Os07g0169600 Iron deficiency protein Ids3 in Oryza sativa

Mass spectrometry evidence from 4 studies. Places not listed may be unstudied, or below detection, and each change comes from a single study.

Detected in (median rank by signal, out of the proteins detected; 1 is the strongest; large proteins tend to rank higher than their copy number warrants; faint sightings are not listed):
* seed: #1700 of 6000 (1 study)
* leaf: #2700 of 7500 (3 studies, 1700 to 3500)
* seedling: #2800 of 4200 (1 study)